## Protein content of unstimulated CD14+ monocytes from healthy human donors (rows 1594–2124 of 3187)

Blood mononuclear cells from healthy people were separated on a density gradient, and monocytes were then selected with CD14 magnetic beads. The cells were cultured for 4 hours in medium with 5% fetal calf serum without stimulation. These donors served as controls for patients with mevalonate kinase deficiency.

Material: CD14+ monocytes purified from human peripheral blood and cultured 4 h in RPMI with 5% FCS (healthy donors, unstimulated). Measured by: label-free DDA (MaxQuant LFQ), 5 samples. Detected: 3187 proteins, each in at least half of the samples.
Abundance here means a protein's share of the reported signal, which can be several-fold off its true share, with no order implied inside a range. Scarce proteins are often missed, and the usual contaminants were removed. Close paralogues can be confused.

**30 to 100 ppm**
- ELOB – Elongin-B
- ITSN2 – Intersectin-2
- M0QYT0 – RRM domain-containing protein
- NUP153 – Nuclear pore complex protein Nup153
- PPP3CA – Protein phosphatase 3 catalytic subunit alpha
- PRRC1 – Protein PRRC1
- SSRP1 – FACT complex subunit SSRP1
- SUCLA2 – Succinate--CoA ligase [ADP-forming] subunit beta, mitochondrial

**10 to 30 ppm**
- A0A0G2JMR0
- ABHD10 – Palmitoyl-protein thioesterase ABHD10, mitochondrial
- ABR – Active breakpoint cluster region-related protein
- ACBD3 – Golgi resident protein GCP60
- ACSS2 – Acetyl-coenzyme A synthetase, cytoplasmic
- ADA – Adenosine deaminase
- ADH5 – Alcohol dehydrogenase class-3
- ADK – Adenosine kinase
- ADPRS – ADP-ribosylhydrolase ARH3
- ADRM1 – Proteasomal ubiquitin receptor ADRM1
- AFG3L2 – Mitochondrial inner membrane m-AAA protease component AFG3L2
- AHSA1 – Activator of 90 kDa heat shock protein ATPase homolog 1
- AK3 – GTP:AMP phosphotransferase AK3, mitochondrial
- AKAP8 – A-kinase anchor protein 8
- AKAP9 – A-kinase anchor protein 9
- ALDH3B1 – Aldehyde dehydrogenase family 3 member B1
- ALDH6A1 – Methylmalonate-semialdehyde/malonate-semialdehyde dehydrogenase [acylating], mitochondrial
- ANKFY1 – Rabankyrin-5
- ANKHD1 – Ankyrin repeat and KH domain-containing protein 1
- ANKRD13A – Ankyrin repeat domain-containing protein 13A
- AP1M1 – AP-1 complex subunit mu-1
- AP1S2 – AP-1 complex subunit sigma-2
- AP2B1 – AP-2 complex subunit beta
- AP3S1 – AP-3 complex subunit sigma-1
- APAF1 – Apoptotic protease-activating factor 1
- APOOL – MICOS complex subunit MIC27
- ARF4 – ADP-ribosylation factor 4
- ARFGAP1 – ADP-ribosylation factor GTPase-activating protein 1
- ARHGAP27 – Rho GTPase-activating protein 27
- ARHGEF18 – Rho guanine nucleotide exchange factor 18
- ARL8A – ADP-ribosylation factor-like protein 8A
- ARPC5L – Actin-related protein 2/3 complex subunit 5-like protein
- ARRB2 – Beta-arrestin-2
- ASPH – Aspartyl/asparaginyl beta-hydroxylase
- ASRGL1 – Isoaspartyl peptidase/L-asparaginase
- ATP13A1 – Endoplasmic reticulum transmembrane helix translocase
- ATP5F1D – ATP synthase F(1) complex subunit delta, mitochondrial
- ATP5F1E – ATP synthase F(1) complex subunit epsilon, mitochondrial
- ATP5MG – ATP synthase F(0) complex subunit g, mitochondrial
- BABAM1 – BRISC and BRCA1-A complex member 1
- BAG6 – Large proline-rich protein BAG6
- BAZ1B – Tyrosine-protein kinase BAZ1B
- BCAS2 – Pre-mRNA-splicing factor SPF27
- BICD2 – Protein bicaudal D homolog 2
- BMP2K – BMP-2-inducible protein kinase
- BORCS6 – BLOC-1-related complex subunit 6
- BRD4 – Bromodomain-containing protein 4
- BRK1 – Protein BRICK1
- BROX – BRO1 domain-containing protein BROX
- BSG – Basigin
- BUB3 – Mitotic checkpoint protein BUB3
- BZW1 – eIF5-mimic protein 2
- C11orf54 – Ester hydrolase C11orf54
- CAB39 – Calcium-binding protein 39
- CALU – Calumenin
- CAMK2G – Calcium/calmodulin-dependent protein kinase type II subunit gamma
- CARS1 – Cysteine--tRNA ligase, cytoplasmic
- CASP3 – Caspase-3
- CASP4 – Caspase-4
- CASP8 – Caspase-8
- CAVIN2 – Caveolae-associated protein 2
- CBR3 – Carbonyl reductase [NADPH] 3
- CBX5 – Chromobox protein homolog 5
- CCDC124 – Coiled-coil domain-containing protein 124
- CCDC47 – PAT complex subunit CCDC47
- CCDC6 – Coiled-coil domain-containing protein 6
- CD180 – CD180 antigen
- CD2AP – CD2-associated protein
- CD33 – Myeloid cell surface antigen CD33
- CD47 – Leukocyte surface antigen CD47
- CDK11A/CDK11B – Cyclin-dependent kinase 11A
- CDK5RAP3 – CDK5 regulatory subunit-associated protein 3
- CDKN2AIP – CDKN2A-interacting protein
- CERT1 – Ceramide transfer protein
- CGGBP1 – CGG triplet repeat-binding protein 1
- CHID1 – Chitinase domain-containing protein 1
- CHMP1A – Charged multivesicular body protein 1a
- CHMP5 – Charged multivesicular body protein 5
- CHMP6 – Charged multivesicular body protein 6
- CHP1 – Calcineurin B homologous protein 1
- CIAO2B – Cytosolic iron-sulfur assembly component 2B
- CISD1 – CDGSH iron-sulfur domain-containing protein 1
- CLASP2 – CLIP-associating protein 2
- CLEC12A – C-type lectin domain family 12 member A
- CLIP1 – CAP-Gly domain-containing linker protein 1
- CLPP – ATP-dependent Clp protease proteolytic subunit, mitochondrial
- COA3 – Cytochrome c oxidase assembly factor 3 homolog, mitochondrial
- COMMD1 – COMM domain-containing protein 1
- COMMD3 – COMM domain-containing protein 3
- COPS2 – COP9 signalosome complex subunit 2
- COPS3 – COP9 signalosome complex subunit 3
- COPS8 – COP9 signalosome complex subunit 8
- COQ9 – Ubiquinone biosynthesis protein COQ9, mitochondrial
- CPNE3 – Copine-3
- CPOX – Oxygen-dependent coproporphyrinogen-III oxidase, mitochondrial
- CPSF7 – Cleavage and polyadenylation specificity factor subunit 7
- CR1 – Complement receptor type 1
- CREB1 – Cyclic AMP-responsive element-binding protein 1
- CREG1 – Protein CREG1
- CRYBG1 – Beta/gamma crystallin domain-containing protein 1
- CRYZ – Quinone oxidoreductase
- CSDE1 – Cold shock domain-containing protein E1
- CST3 – Cystatin-C
- CSTF2T – Cleavage stimulation factor subunit 2 tau variant
- CTBP1 – C-terminal-binding protein 1
- CTCF – Transcriptional repressor CTCF
- CTNNBL1 – Beta-catenin-like protein 1
- CYC1 – Cytochrome c1, heme protein, mitochondrial
- CYRIA – CYFIP-related Rac1 interactor A
- DCTN4 – Dynactin subunit 4
- DCUN1D1 – DCN1-like protein 1
- DCXR – L-xylulose reductase
- DDX23 – Probable ATP-dependent RNA helicase DDX23
- DFFA – DNA fragmentation factor subunit alpha
- DHX38 – Pre-mRNA-splicing factor ATP-dependent RNA helicase PRP16
- DLAT – Dihydrolipoyllysine-residue acetyltransferase component of pyruvate dehydrogenase complex, mitochondrial
- DNPEP – Aspartyl aminopeptidase
- DNPH1 – 5-hydroxymethyl-dUMP N-hydrolase
- DOCK10 – Dedicator of cytokinesis protein 10
- DOCK11 – Dedicator of cytokinesis protein 11
- DPF2 – Zinc finger protein ubi-d4
- DPY30 – Protein dpy-30 homolog
- DSTN – Destrin
- DTYMK – Thymidylate kinase
- DUSP23 – Dual specificity protein phosphatase 23
- DUT – Deoxyuridine 5'-triphosphate nucleotidohydrolase, mitochondrial
- DYNLT1 – Dynein light chain Tctex-type 1
- ECPAS – Proteasome adapter and scaffold protein ECM29
- EEFSEC – Selenocysteine-specific elongation factor
- EIF1B – Eukaryotic translation initiation factor 1b
- EIF2AK2 – Interferon-induced, double-stranded RNA-activated protein kinase
- EIF3F – Eukaryotic translation initiation factor 3 subunit F
- EIF5B – Eukaryotic translation initiation factor 5B
- ELF1 – ETS-related transcription factor Elf-1
- EML4 – Echinoderm microtubule-associated protein-like 4
- ENY2 – Transcription and mRNA export factor ENY2
- EPB41 – Protein 4.1
- EPN1 – Epsin-1
- Etf1 – Eukaryotic peptide chain release factor subunit 1
- ETFDH – Electron transfer flavoprotein-ubiquinone oxidoreductase, mitochondrial
- EVL – Ena/VASP-like protein
- EXOC7 – Exocyst complex component 7
- EXOSC6 – Exosome complex component MTR3
- FAM114A2 – Protein FAM114A2
- FAM50A – Protein FAM50A
- FAM98B – Protein FAM98B
- FARSA – Phenylalanine--tRNA ligase alpha subunit
- FCGR2A – Low affinity immunoglobulin gamma Fc region receptor II-a
- FCGRT – IgG receptor FcRn large subunit p51
- FDX1 – Adrenodoxin, mitochondrial
- FGL2 – Fibroleukin
- FIS1 – Mitochondrial fission 1 protein
- FKBP2 – Peptidyl-prolyl cis-trans isomerase FKBP2
- FLI1 – Friend leukemia integration 1 transcription factor
- FLNC – Filamin-C
- FLYWCH2 – FLYWCH family member 2
- FMR1 – Fragile X messenger ribonucleoprotein 1
- FN3KRP – Ketosamine-3-kinase
- FNTA – Protein farnesyltransferase/geranylgeranyltransferase type-1 subunit alpha
- FXR1 – RNA-binding protein FXR1
- G3BP2 – Ras GTPase-activating protein-binding protein 2
- GAK – Cyclin-G-associated kinase
- GALNT2 – Polypeptide N-acetylgalactosaminyltransferase 2
- GAPVD1 – GTPase-activating protein and VPS9 domain-containing protein 1
- GATAD2A – Transcriptional repressor p66-alpha
- GBE1 – 1,4-alpha-glucan-branching enzyme
- GBP1 – Guanylate-binding protein 1
- GCDH – Glutaryl-CoA dehydrogenase, mitochondrial
- GCLC – Glutamate--cysteine ligase catalytic subunit
- GFM1 – Elongation factor G, mitochondrial
- GGCT – Gamma-glutamylcyclotransferase
- GGH – Gamma-glutamyl hydrolase
- GIGYF2 – GRB10-interacting GYF protein 2
- GLRX5 – Glutaredoxin-related protein 5, mitochondrial
- GMPPA – Mannose-1-phosphate guanylyltransferase regulatory subunit alpha
- GMPPB – Mannose-1-phosphate guanylyltransferase catalytic subunit beta
- GNA13 – Guanine nucleotide-binding protein subunit alpha-13
- GNAQ – Guanine nucleotide-binding protein G(q) subunit alpha
- GNAS – Guanine nucleotide-binding protein G(s) subunit alpha isoforms short
- GNB4 – Guanine nucleotide-binding protein subunit beta-4
- GNG10 – Guanine nucleotide-binding protein G(I)/G(S)/G(O) subunit gamma-10
- GNPDA1 – Glucosamine-6-phosphate deaminase 1
- GOLGA3 – Golgin subfamily A member 3
- GON7 – EKC/KEOPS complex subunit GON7
- GPKOW – G-patch domain and KOW motifs-containing protein
- GPS1 – COP9 signalosome complex subunit 1
- GPX4 – Phospholipid hydroperoxide glutathione peroxidase GPX4
- GRK6 – G protein-coupled receptor kinase 6
- GSDMD – Gasdermin-D
- GTF2B – Transcription initiation factor IIB
- HBB – Hemoglobin subunit beta
- HDAC1 – Histone deacetylase 1
- HDGFL2 – Hepatoma-derived growth factor-related protein 2
- HEXA – Beta-hexosaminidase subunit alpha
- HGS – Hepatocyte growth factor-regulated tyrosine kinase substrate
- HIDE1 – Protein HIDE1
- HIGD1A – HIG1 domain family member 1A, mitochondrial
- HIP1 – Huntingtin-interacting protein 1
- HK2 – Hexokinase-2
- HLA-DPB1 – HLA class II histocompatibility antigen, DP beta 1 chain
- HLA-DQA1 – HLA class II histocompatibility antigen, DQ alpha 1 chain
- HMGCL – Hydroxymethylglutaryl-CoA lyase, mitochondrial
- HMGN4 – High mobility group nucleosome-binding domain-containing protein 4
- HP – Haptoglobin
- HPCAL1/HPCA – Hippocalcin-like protein 1
- HSDL2 – Hydroxysteroid dehydrogenase-like protein 2
- HTATIP2 – Protein HTATIP2
- HTATSF1 – 17S U2 SnRNP complex component HTATSF1
- IARS1 – Isoleucine--tRNA ligase, cytoplasmic
- ICAM1 – Intercellular adhesion molecule 1
- IDH3B – Isocitrate dehydrogenase [NAD] subunit beta, mitochondrial
- IDH3G – Isocitrate dehydrogenase [NAD] subunit gamma, mitochondrial
- IGBP1 – Immunoglobulin-binding protein 1
- IGF2R – Cation-independent mannose-6-phosphate receptor
- IGHG1 – Immunoglobulin heavy constant gamma 1
- IGKC – Immunoglobulin kappa constant
- IKBKB – Inhibitor of nuclear factor kappa-B kinase subunit beta
- IKZF1 – DNA-binding protein Ikaros
- INPPL1 – Phosphatidylinositol 3,4,5-trisphosphate 5-phosphatase 2
- IRF5 – Interferon regulatory factor 5
- ITGA5 – Integrin alpha-5
- ITPA – Inosine triphosphate pyrophosphatase
- JPT2 – Jupiter microtubule associated homolog 2
- KBTBD11 – Kelch repeat and BTB domain-containing protein 11
- KIAA0513 – Uncharacterized protein KIAA0513
- KIF13B – Kinesin-like protein KIF13B
- KLC1 – Kinesin light chain 1
- KMT2D – Histone-lysine N-methyltransferase 2D
- KPNA1 – Importin subunit alpha-5
- LACTB – Serine beta-lactamase-like protein LACTB, mitochondrial
- LAMTOR2 – Ragulator complex protein LAMTOR2
- LEMD2 – LEM domain-containing protein 2
- LETM1 – Mitochondrial proton/calcium exchanger protein
- LIG3 – DNA ligase 3
- LIMD1 – LIM domain-containing protein 1
- LIMS1 – LIM and senescent cell antigen-like-containing domain protein 1
- LNPEP – Leucyl-cystinyl aminopeptidase
- LPCAT2 – Lysophosphatidylcholine acyltransferase 2
- LPP – Lipoma-preferred partner
- LRRC25 – Leucine-rich repeat-containing protein 25
- LRRK2 – Leucine-rich repeat serine/threonine-protein kinase 2
- LSM14A – Protein LSM14 homolog A
- LSM3 – U6 snRNA-associated Sm-like protein LSm3
- LSM4 – U6 snRNA-associated Sm-like protein LSm4
- LSM6 – U6 snRNA-associated Sm-like protein LSm6
- LSM7 – U6 snRNA-associated Sm-like protein LSm7
- LSM8 – U6 snRNA-associated Sm-like protein LSm8
- MAP1S – Microtubule-associated protein 1S
- MAP2K2 – Dual specificity mitogen-activated protein kinase kinase 2
- MAP2K3 – Dual specificity mitogen-activated protein kinase kinase 3
- MAP4K4 – Mitogen-activated protein kinase kinase kinase kinase 4
- MAPK3 – Mitogen-activated protein kinase 3
- MARK2 – Serine/threonine-protein kinase MARK2
- MAX – Protein max
- MCCC1 – Methylcrotonoyl-CoA carboxylase subunit alpha, mitochondrial
- MCM3 – DNA replication licensing factor MCM3
- MCM4 – DNA replication licensing factor MCM4
- MCM7 – DNA replication licensing factor MCM7
- MCMBP – Mini-chromosome maintenance complex-binding protein
- MCRIP1 – Mapk-regulated corepressor-interacting protein 1
- MEMO1 – Protein MEMO1
- MESD – LRP chaperone MESD
- MFAP1 – Microfibrillar-associated protein 1
- MFF – Mitochondrial fission factor
- MIA2 – Melanoma inhibitory activity protein 2
- MIA3 – Transport and Golgi organization protein 1 homolog
- MLKL – Mixed lineage kinase domain-like protein
- MMRN1 – Multimerin-1
- MORC3 – MORC family CW-type zinc finger protein 3
- MPEG1 – Macrophage-expressed gene 1 protein
- MRE11 – Double-strand break repair protein MRE11
- MRPL11 – Large ribosomal subunit protein uL11m
- MRPL15 – Large ribosomal subunit protein uL15m
- MRPL46 – Large ribosomal subunit protein mL46
- MRRF – Ribosome-recycling factor, mitochondrial
- MT-ATP8 – ATP synthase F(0) complex subunit 8
- MTMR14 – Phosphatidylinositol-3,5-bisphosphate 3-phosphatase MTMR14
- MTREX – Exosome RNA helicase MTR4
- MYG1 – MYG1 exonuclease
- MYO9B – Unconventional myosin-IXb
- NAA15 – N-alpha-acetyltransferase 15, NatA auxiliary subunit
- NAA50 – N-alpha-acetyltransferase 50
- NADK – NAD kinase
- NAPG – Gamma-soluble NSF attachment protein
- NCBP1 – Nuclear cap-binding protein subunit 1
- NCEH1 – Neutral cholesterol ester hydrolase 1
- NCLN – BOS complex subunit NCLN
- NDUFAB1 – Acyl carrier protein, mitochondrial
- NDUFAF2 – NADH dehydrogenase [ubiquinone] 1 alpha subcomplex assembly factor 2
- NDUFB3 – NADH dehydrogenase [ubiquinone] 1 beta subcomplex subunit 3
- NDUFS2 – NADH dehydrogenase [ubiquinone] iron-sulfur protein 2, mitochondrial
- NDUFS4 – NADH dehydrogenase [ubiquinone] iron-sulfur protein 4, mitochondrial
- NDUFS7 – NADH dehydrogenase [ubiquinone] iron-sulfur protein 7, mitochondrial
- NDUFS8 – NADH dehydrogenase [ubiquinone] iron-sulfur protein 8, mitochondrial
- NEK7 – Serine/threonine-protein kinase Nek7
- NELFE – Negative elongation factor E
- NHP2 – H/ACA ribonucleoprotein complex subunit 2
- NINL – Ninein-like protein
- NIPSNAP2 – Protein NipSnap homolog 2
- NMI – N-myc-interactor
- NOP2 – 28S rRNA (cytosine(4447)-C(5))-methyltransferase
- NPLOC4 – Nuclear protein localization protein 4 homolog
- NT5C – 5'(3')-deoxyribonucleotidase, cytosolic type
- NT5C2 – Cytosolic purine 5'-nucleotidase
- NUBP2 – Cytosolic Fe-S cluster assembly factor NUBP2
- NUDT16 – U8 snoRNA-decapping enzyme
- NUFIP2 – FMR1-interacting protein NUFIP2
- NUP155 – Nuclear pore complex protein Nup155
- NUP35 – Nucleoporin NUP35
- NUP54 – Nucleoporin p54
- NUP62 – Nuclear pore glycoprotein p62
- NUP93 – Nuclear pore complex protein Nup93
- NUP98 – Nuclear pore complex protein Nup98-Nup96
- OAS1 – 2'-5'-oligoadenylate synthase 1
- OPTN – Optineurin
- OS9 – Protein OS-9
- OXR1 – Oxidation resistance protein 1
- PAF1 – RNA polymerase II-associated factor 1 homolog
- PAFAH1B3 – Platelet-activating factor acetylhydrolase IB subunit alpha1
- PANK4 – 4'-phosphopantetheine phosphatase
- PARP10 – Protein mono-ADP-ribosyltransferase PARP10
- PARP4 – Protein mono-ADP-ribosyltransferase PARP4
- PARVG – Gamma-parvin
- PAXX – Protein PAXX
- PBDC1 – Protein PBDC1
- PDLIM1 – PDZ and LIM domain protein 1
- PDLIM5 – PDZ and LIM domain protein 5
- PDXDC1 – Pyridoxal-dependent decarboxylase domain-containing protein 1
- PF4/PF4V1 – Platelet factor 4
- PFDN4 – Prefoldin subunit 4
- PFDN5 – Prefoldin subunit 5
- PGP – Glycerol-3-phosphate phosphatase
- PGRMC1 – Membrane-associated progesterone receptor component 1
- PGRMC2 – Membrane-associated progesterone receptor component 2
- PIK3AP1 – Phosphoinositide 3-kinase adapter protein 1
- PIN4 – Peptidyl-prolyl cis-trans isomerase NIMA-interacting 4
- PITRM1 – Presequence protease, mitochondrial
- PLAA – Phospholipase A-2-activating protein
- PLRG1 – Pleiotropic regulator 1
- PLXNB2 – Plexin-B2
- PMM2 – Phosphomannomutase 2
- PMVK – Phosphomevalonate kinase
- PNKP – Bifunctional polynucleotide phosphatase/kinase
- PNPO – Pyridoxine-5'-phosphate oxidase
- POLE3 – DNA polymerase epsilon subunit 3
- POLR2C – DNA-directed RNA polymerase II subunit RPB3
- POSTN – Periostin
- PPIL1 – Peptidyl-prolyl cis-trans isomerase-like 1
- PPM1A – Protein phosphatase 1A
- PPP1CB – Serine/threonine-protein phosphatase PP1-beta catalytic subunit
- PPP1CC – Serine/threonine-protein phosphatase PP1-gamma catalytic subunit
- PPP1R10 – Serine/threonine-protein phosphatase 1 regulatory subunit 10
- PPP1R14B – Protein phosphatase 1 regulatory subunit 14B
- PPP1R21 – Protein phosphatase 1 regulatory subunit 21
- PPP2R5A – Serine/threonine-protein phosphatase 2A 56 kDa regulatory subunit alpha isoform
- PPP3R1 – Calcineurin subunit B type 1
- PPP5C – Serine/threonine-protein phosphatase 5
- PPP6C – Serine/threonine-protein phosphatase 6 catalytic subunit
- PRKAA1 – 5'-AMP-activated protein kinase catalytic subunit alpha-1
- PRMT5 – Protein arginine N-methyltransferase 5
- PRPF3 – U4/U6 small nuclear ribonucleoprotein Prp3
- PRPS1 – Ribose-phosphate pyrophosphokinase 1
- PRPSAP1 – Phosphoribosyl pyrophosphate synthase-associated protein 1
- PRRC2A – Protein PRRC2A
- PSAP – Prosaposin
- PSMB9 – Proteasome subunit beta type-9
- PSMD14 – 26S proteasome non-ATPase regulatory subunit 14
- PSMD5 – 26S proteasome non-ATPase regulatory subunit 5
- PSMD8 – 26S proteasome non-ATPase regulatory subunit 8
- PSMF1 – Proteasome inhibitor PI31 subunit
- PSTPIP2 – Proline-serine-threonine phosphatase-interacting protein 2
- PTBP3 – Polypyrimidine tract-binding protein 3
- PTPN1 – Tyrosine-protein phosphatase non-receptor type 1
- PTPN11 – Tyrosine-protein phosphatase non-receptor type 11
- PURA – Transcriptional activator protein Pur-alpha
- QDPR – Dihydropteridine reductase
- RAB31 – Ras-related protein Rab-31
- RAB3GAP1 – Rab3 GTPase-activating protein catalytic subunit
- RAB3GAP2 – Rab3 GTPase-activating protein non-catalytic subunit
- RAB5B – Ras-related protein Rab-5B
- RABL6 – Rab-like protein 6
- RAD23A – UV excision repair protein RAD23 homolog A
- RANBP3 – Ran-binding protein 3
- RAP1GDS1 – Rap1 GTPase-GDP dissociation stimulator 1
- RASAL3 – RAS protein activator like-3
- RASGRP2 – RAS guanyl-releasing protein 2
- RBM10 – RNA-binding protein 10
- RBM15 – RNA-binding protein 15
- RBM17 – Splicing factor 45
- RBM42 – RNA-binding protein 42
- RBX1 – E3 ubiquitin-protein ligase RBX1
- RCN2 – Reticulocalbin-2
- RFLNB – Refilin-B
- RGS10 – Regulator of G-protein signaling 10
- RGS19 – Regulator of G-protein signaling 19
- RIN3 – Ras and Rab interactor 3
- RNASE3 – Eosinophil cationic protein
- RNASEH2B – Ribonuclease H2 subunit B
- RNASEH2C – Ribonuclease H2 subunit C
- RNF40 – E3 ubiquitin-protein ligase BRE1B
- RPL37A – Large ribosomal subunit protein eL43
- RPRD2 – Regulation of nuclear pre-mRNA domain-containing protein 2
- RTN3 – Reticulon-3
- SAFB2 – Scaffold attachment factor B2
- SARS2 – Serine--tRNA ligase, mitochondrial
- SCAF4 – SR-related and CTD-associated factor 4
- SCARB2 – Lysosome membrane protein 2
- SCRN1 – Secernin-1
- SDR39U1 – Epimerase family protein SDR39U1
- SEC23IP – SEC23-interacting protein
- SEC24C – Protein transport protein Sec24C
- SEC61G – Protein transport protein Sec61 subunit gamma
- SELENOF – Selenoprotein F
- SELPLG – P-selectin glycoprotein ligand 1
- SF3B6 – Splicing factor 3B subunit 6
- SFXN1 – Sideroflexin-1
- SH3GL1 – Endophilin-A2
- SIN3A – Paired amphipathic helix protein Sin3a
- SIPA1 – Signal-induced proliferation-associated protein 1
- SLC16A3 – Monocarboxylate transporter 4
- SLC25A20 – Mitochondrial carnitine/acylcarnitine carrier protein
- SMC4 – Structural maintenance of chromosomes protein 4
- SMNDC1 – Survival of motor neuron-related-splicing factor 30
- SNCA – Alpha-synuclein
- SNRPD1 – Small nuclear ribonucleoprotein Sm D1
- SNX12 – Sorting nexin-12
- SP1 – Transcription factor Sp1
- SPCS2 – Signal peptidase complex subunit 2
- SPG21 – Maspardin
- SPI1 – Transcription factor PU.1
- SPTA1 – Spectrin alpha chain, erythrocytic 1
- SPTLC2 – Serine palmitoyltransferase 2
- SRGAP2/SRGAP2B – SLIT-ROBO Rho GTPase-activating protein 2
- SRGN – Serglycin
- SRM – Spermidine synthase
- SRP54 – Signal recognition particle subunit SRP54
- SRP72 – Signal recognition particle subunit SRP72
- SRSF5 – Serine/arginine-rich splicing factor 5
- SSR3 – Translocon-associated protein subunit gamma
- STAB1 – Stabilin-1
- STAM2 – Signal transducing adapter molecule 2
- STAT5B – Signal transducer and activator of transcription 5B
- STK26 – Serine/threonine-protein kinase 26
- STK38 – Serine/threonine-protein kinase 38
- STT3B – Dolichyl-diphosphooligosaccharide--protein glycosyltransferase subunit STT3B
- STX4 – Syntaxin-4
- STXBP3 – Syntaxin-binding protein 3
- SULT1B1 – Sulfotransferase 1B1
- SUMF2 – Inactive C-alpha-formylglycine-generating enzyme 2
- SUPT6H – Transcription elongation factor SPT6
- SYMPK – Symplekin
- SYNE2 – Nesprin-2
- TACC3 – Transforming acidic coiled-coil-containing protein 3
- TBC1D15 – TBC1 domain family member 15
- TCEAL3/TCEAL6/TCEAL5 – Transcription elongation factor A protein-like 3
- TECR – Very-long-chain enoyl-CoA reductase
- TFG – Protein TFG
- TGFBI – Transforming growth factor-beta-induced protein ig-h3
- THOC1 – THO complex subunit 1
- THOP1 – Thimet oligopeptidase
- THUMPD1 – THUMP domain-containing protein 1
- TIAL1 – Nucleolysin TIAR
- TIGAR – Fructose-2,6-bisphosphatase TIGAR
- TIMM13 – Mitochondrial import inner membrane translocase subunit Tim13
- TIMM44 – Mitochondrial import inner membrane translocase subunit TIM44
- TIMM9 – Mitochondrial import inner membrane translocase subunit Tim9
- TMED4 – Transmembrane emp24 domain-containing protein 4
- TMEM205 – Transmembrane protein 205
- TMEM43 – Transmembrane protein 43
- TMT1A – Thiol S-methyltransferase TMT1A
- TMX3 – Protein disulfide-isomerase TMX3
- TNS3 – Tensin-3
- TOR4A – Torsin-4A
- TP53RK – EKC/KEOPS complex subunit TP53RK
- TPM1 – Tropomyosin alpha-1 chain
- TPMT – Thiopurine S-methyltransferase
- TRIP12 – E3 ubiquitin-protein ligase TRIP12
- TSC22D4 – TSC22 domain family protein 4
- TSG101 – Tumor susceptibility gene 101 protein
- TSNAX – Translin-associated protein X
- TTC1 – Tetratricopeptide repeat protein 1
- TTR – Transthyretin
- TUBA1A – Tubulin alpha-1A chain
- TUBA1C – Tubulin alpha-1C chain
- TUBB1 – Tubulin beta-1 chain
- TUBB6 – Tubulin beta-6 chain
- TUBG1/TUBG2 – Tubulin gamma-1 chain
- UAP1L1 – UDP-N-acetylhexosamine pyrophosphorylase-like protein 1
- UBA5 – Ubiquitin-like modifier-activating enzyme 5
- UBTF – Nucleolar transcription factor 1
- UBXN4 – UBX domain-containing protein 4
- UFL1 – E3 UFM1-protein ligase 1
- UQCRH – Cytochrome b-c1 complex subunit 6, mitochondrial
- UROD – Uroporphyrinogen decarboxylase
- USP3 – Ubiquitin carboxyl-terminal hydrolase 3
- USP39 – Ubiquitin carboxyl-terminal hydrolase 39
- USP4 – Ubiquitin carboxyl-terminal hydrolase 4
- USP9X – Ubiquitin carboxyl-terminal hydrolase 9X
- VAC14 – Protein VAC14 homolog
- VAMP7 – Vesicle-associated membrane protein 7
- VAPB – Vesicle-associated membrane protein-associated protein B/C
- VCPIP1 – Deubiquitinating protein VCPIP1
- VPS11 – Vacuolar protein sorting-associated protein 11 homolog
- VPS26A – Vacuolar protein sorting-associated protein 26A
- VPS28 – Vacuolar protein sorting-associated protein 28 homolog
- VPS37B – Vacuolar protein sorting-associated protein 37B
- VTI1B – Vesicle transport through interaction with t-SNAREs homolog 1B
- WASH3P/WASH2P/WASHC1 – Putative WAS protein family homolog 3
- WASHC2A – WASH complex subunit 2A
- WASHC4 – WASH complex subunit 4
- WASHC5 – WASH complex subunit 5
- WBP11 – WW domain-binding protein 11
- WDFY1 – WD repeat and FYVE domain-containing protein 1
- WDR37 – WD repeat-containing protein 37
- WTAP – Pre-mRNA-splicing regulator WTAP
- XPO7 – Exportin-7
- YBX3 – Y-box-binding protein 3
- YKT6 – Synaptobrevin homolog YKT6
- YLPM1 – YLP motif-containing protein 1
- ZC3H15 – Zinc finger CCCH domain-containing protein 15
- ZC3H18 – Zinc finger CCCH domain-containing protein 18
- ZNF22 – Zinc finger protein 22
- ZNF638 – Zinc finger protein 638